# FER4 (Ferritin-4, chloroplastic), Arabidopsis thaliana

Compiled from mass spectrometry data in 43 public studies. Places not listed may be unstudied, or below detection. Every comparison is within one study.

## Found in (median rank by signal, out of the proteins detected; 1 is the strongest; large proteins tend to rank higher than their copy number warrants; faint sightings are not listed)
- rosette: no. 970 of 3800 (3 studies, 720 to 1700)
- shoot: no. 1200 of 5200 (4 studies, 570 to 1900)
- seed: no. 1700 of 7800 (1 study)
- whole plant: no. 1400 of 4600 (5 studies, 1100 to 2600)
- seedling: no. 1300 of 4100 (14 studies, middle half 1200 to 1500)
- embryo: no. 970 of 1900 (1 study)
- leaf: no. 1400 of 2800 (7 studies, 520 to 2000)
- cell suspension culture: no. 2100 of 4800 (1 study)
- root: no. 2800 of 6600 (5 studies, 1700 to 5000)
- leaf epidermis: no. 2200 of 3700 (1 study)
- leaf epidermis (Arabidopsis thaliana with Fusarium graminearum): no. 2300 of 3600 (1 study)

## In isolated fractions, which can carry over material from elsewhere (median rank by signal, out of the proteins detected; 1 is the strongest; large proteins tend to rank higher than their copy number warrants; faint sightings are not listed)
- hypocotyl, cytosol: no. 370 of 2900 (1 study)
- seed, monosomes: no. 550 of 6300 (1 study)
- cultured cells, clathrin-coated vesicles: no. 550 of 3400 (1 study)
- cell suspension culture, soluble fraction: no. 1100 of 6000 (1 study)

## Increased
- rosettes of Arabidopsis thaliana Col-0 plants grown in 12 h light/12 h dark; lhy cca1 mutant vs wild type, both at 60 min twilight: 1.5-fold (n=4)
- whole seedlings of Arabidopsis thaliana Col-0 grown 3 days in the dark; 24 h white light vs 0 h (etiolated): 3.7-fold (n=3)
- whole seedlings of Arabidopsis thaliana Col-0 grown 3 days in the dark; 48 h white light vs 0 h (etiolated): 4.5-fold (n=3)
- whole seedlings of Arabidopsis thaliana Col-0 grown 3 days in the dark; 72 h white light vs 0 h (etiolated): 3.6-fold (n=3)
- whole seedlings of Arabidopsis thaliana Col-0 grown 3 days in the dark; 96 h white light vs 0 h (etiolated): 2.8-fold (n=3)
- Arabidopsis thaliana cell suspension cultures; light-grown vs dark-grown: 2.9-fold (n=4)
- Arabidopsis thaliana Col-0 plants; carbon starvation vs control with carbon: 1.8-fold (n=4)
- Arabidopsis thaliana plants; carbon starvation vs control with carbon, in atg5 knockout: 1.6-fold (n=4)

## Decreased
- seeds of Arabidopsis thaliana accession Col-0; imbibed (48 h) vs after-ripened seeds, monosomal fraction: 3-fold (n=3)
- seedlings of Arabidopsis thaliana Col-0; 150 mM NaCl for 2 days vs untreated, in Col-0: 3.3-fold (n=3)
- seedlings of Arabidopsis thaliana bes1-D mutant; 150 mM NaCl for 2 days vs untreated, in bes1-D: 4.1-fold (n=3)

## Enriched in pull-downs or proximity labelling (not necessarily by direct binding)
- anti-GFP pull-downs from Arabidopsis thaliana seedlings; GFP-FREE1 pull-down vs GFP alone: quantified only in GFP-FREE1 (n=3)